eif3ea – Eukaryotic translation initiation factor 3 subunit E-A in Danio rerio

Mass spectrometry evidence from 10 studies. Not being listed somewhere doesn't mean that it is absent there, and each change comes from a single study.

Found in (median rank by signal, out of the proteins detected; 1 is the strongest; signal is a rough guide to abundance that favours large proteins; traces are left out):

gastrointestinal tract | rank 250 of 1700 (1 study)
PAC2 cells | rank 670 of 6400 (1 study)
liver | rank 620 of 5200 (1 study)
embryo | rank 820 of 5700 (2 studies, 690 to 950)
larva | rank 880 of 6000 (1 study)
sperm | rank 1000 of 4700 (1 study)
larval trunk | rank 1300 of 5700 (1 study)
atrium | rank 1500 of 5300 (1 study)
ventricle | rank 1700 of 5000 (1 study)

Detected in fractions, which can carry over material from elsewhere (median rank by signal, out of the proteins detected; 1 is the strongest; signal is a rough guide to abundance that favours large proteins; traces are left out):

lens, cortex | rank 340 of 1600 (1 study)
lens, nucleus | rank 380 of 1500 (1 study)